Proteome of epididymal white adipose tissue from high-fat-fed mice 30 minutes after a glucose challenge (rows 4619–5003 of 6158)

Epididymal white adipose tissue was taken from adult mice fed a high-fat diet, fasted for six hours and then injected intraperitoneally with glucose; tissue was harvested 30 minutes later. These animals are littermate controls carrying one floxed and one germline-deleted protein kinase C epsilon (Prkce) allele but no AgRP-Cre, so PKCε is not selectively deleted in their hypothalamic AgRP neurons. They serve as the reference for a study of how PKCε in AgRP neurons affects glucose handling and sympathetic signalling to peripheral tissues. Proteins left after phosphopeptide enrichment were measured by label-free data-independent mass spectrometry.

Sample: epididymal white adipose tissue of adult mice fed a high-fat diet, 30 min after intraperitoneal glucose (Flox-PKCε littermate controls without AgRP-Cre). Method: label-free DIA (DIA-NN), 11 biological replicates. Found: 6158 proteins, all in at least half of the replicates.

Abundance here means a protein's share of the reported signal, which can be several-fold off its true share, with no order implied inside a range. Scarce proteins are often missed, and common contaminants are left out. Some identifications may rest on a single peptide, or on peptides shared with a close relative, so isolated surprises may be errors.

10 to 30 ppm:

- Aldh18a1
- Arglu1
- Bcl10
- Cdk9
- Exosc9
- Ilkap
- Lrrfip2
- Pde8a
- Rpp40
- Trir
- Zswim8

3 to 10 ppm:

- 4930430F08Rik
- Aars2
- Abca6
- Abcc4
- Abi2
- Acacb
- Acot4
- Acss1
- Add2
- Afg1l
- Afg3l1
- Agap3
- Agpat5
- Aktip
- Alg12
- Als2cl
- Amotl2
- Ankrd27
- Ankrd49
- Antxr1
- Anxa9
- Ap1s2
- Ap3b2
- Ap4m1
- Ap5m1
- Apobec1
- Aptx
- Arhgap5
- Arhgef15
- Arl6
- Arnt
- Atl1
- Atn1
- Atp1a3
- Atp5c1
- Atp6v0a2
- Atp8a1
- Atxn2
- Atxn3
- B4galt5
- Bnip2
- Bod1
- Borcs5
- Brd4
- Bud23
- Bysl
- C1ra
- Cachd1
- Calcoco1
- Cc2d1a
- Ccdc85a
- Ccnl1
- Cd302
- Cdc42bpa
- Cdc73
- Cdk19
- Cfap65
- Cfhr4
- Cggbp1
- Chil3
- Chm
- Cnst
- Coq5
- Cox7a2l
- Crlf2
- Cttnbp2nl
- Cul4b
- Cwc27
- Cwf19l1
- Cyb561d2
- Cyp1b1
- Cyp2u1
- Dcaf11
- Dcp1a
- Dctn5
- Dctpp1
- Dcun1d2
- Dda1
- Ddx27
- Ddx56
- Dennd4a
- Dgke
- Diablo
- Dip2b
- Dlc1
- Dnaaf9
- Dnajc4
- Dnm3
- Dock4
- Dohh
- Dolk
- Dop1b
- Dstyk
- Eed
- Egln1
- Eif1ax
- Eif2s3y
- Enpp1
- Entpd6
- Ephb2
- Ercc1
- Erg
- Erlin1
- Evi2b
- Extl2
- Fam107b
- Fam53b
- Fbxo21
- Fbxo3
- Fbxw17
- Fgd2
- Fgd5
- Fli1
- Foxp1
- Fuom
- Galt
- Gbp4
- Gcat
- Gcc2
- Gdpgp1
- Ghr
- Gimap8
- Glipr2
- Glmn
- Gna12
- Golga4
- Gpc6
- Gpx8
- Gxylt1
- H2-DMb1
- H2-Eb1
- Hdac10
- Hdac2
- Hexim1
- Hgfac
- Homer3
- Hpgd
- Hspb7
- Iba57
- Ifrd1
- Igfbp6
- Ighv1-76
- Ighv8-12
- Ighv8-8
- Igkv1-135
- Igkv2-137
- Igkv9-124
- Ip6k1
- Ipo11
- Irf2bp1
- Itga3
- Itga4
- Itpr3
- Jag1
- Kat7
- Kat8
- Kcp
- Kifap3
- Klf13
- Klhdc4
- Kpna1
- Lipt1
- Llgl1
- Lrrc8a
- Lrrn4cl
- Lrsam1
- Ltn1
- Maged1
- Malt1
- Map6
- Matn2
- Max
- Mb
- Mcm4
- Meak7
- Med8
- Mepce
- Mff
- Mfsd8
- Mgam
- Mgmt
- Mgp
- Micu2
- Mindy3
- Mmp19
- Mpv17
- Mras
- Mrpl1
- Mrpl28
- Mrpl30
- Mrpl48
- Mrpl50
- Mrrf
- Mst1
- Mtif2
- Mtrex
- Naa35
- Naa38
- Nbeal2
- Ncapd2
- Ncoa3
- Nelfa
- Nemf
- Nf1
- Nf2
- Ngp
- Nhej1
- Nhsl2
- Nmd3
- Nnt
- Nol6
- Nop16
- Nop2
- Nudcd3
- Nudt18
- Nufip2
- Numbl
- Paf1
- Pam16
- Pank2
- Pcdh12
- Pcif1
- Pcmtd1
- Pcnt
- Pdzd8
- Peak1
- Pear1
- Pelo
- Pex1
- Pgm2l1
- Phip
- Pik3cb
- Pitpnm2
- Pla2g7
- Plau
- Plcg2
- Plekha2
- Plekha5
- Pmm1
- Pogz
- Polr1c
- Polr2c
- Polr2e
- Polr2g
- Polr3h
- Ppbp
- Ppfia1
- Ppil2
- Ppp1r11
- Ppp2r5c
- Ppp4r2
- Prl2a1
- Pros1
- Prpf4b
- Prph
- Psmg3
- Pstpip1
- Ptar1
- Ptprm
- Qpct
- Rab43
- Rabl3
- Rad50
- Rasgrf1
- Rasgrf2
- Rasgrp2
- Rbis
- Rbm15
- Rbm42
- Rbm47
- Rbmx
- Rchy1
- Retreg2
- Rgl3
- Rmc1
- Rmnd5a
- Rnaseh2a
- Rnf123
- Rnf170
- Rnf25
- Robo4
- Rogdi
- Rpa2
- Rtf2
- Rwdd4
- Ryr2
- Samd9l
- Scamp3
- Sdc2
- Sec14l1
- Sema4b
- Serf2
- Sfrp5
- Sgpp1
- She
- Slain2
- Slc12a7
- Slc25a42
- Slc25a51
- Slc44a3
- Slc49a3
- Slc4a4
- Slc5a7
- Smad1
- Smg9
- Smim11
- Smim13
- Smim8
- Smpd1
- Snx21
- Sp1
- Spg7
- Spns1
- Spsb2
- Sptlc2
- Srp54
- St3gal1
- Stambpl1
- Stard3
- Stard3nl
- Stard8
- Stat2
- Stk11ip
- Stk4
- Stx3
- Tanc1
- Tek
- Tgfbr2
- Thbs3
- Thoc2
- Tle3
- Tm2d2
- Tm9sf1
- Tmcc3
- Tmem259
- Tmem62
- Tmem87b
- Tmppe
- Tmtc3
- Tnfrsf23
- Trabd
- Trappc10
- Trex1
- Trim65
- Trmt11
- Trmt5
- Trp53rka
- Trpv4
- Trrap
- Tsga10
- Tssc4
- Tusc3
- Ubl5
- Ubr3
- Usp6nl
- Vasn
- Vezt
- Vps26c
- Vrk3
- Vsig8
- Vsir
- Wdr5
- Xaf1
- Xrn1
- Yeats4
- Yipf2
- Zbp1
- Zbtb14
- Zbtb16
- Zbtb7a
- Zcchc8
- Zfp36l2
- Zfr
- Znf24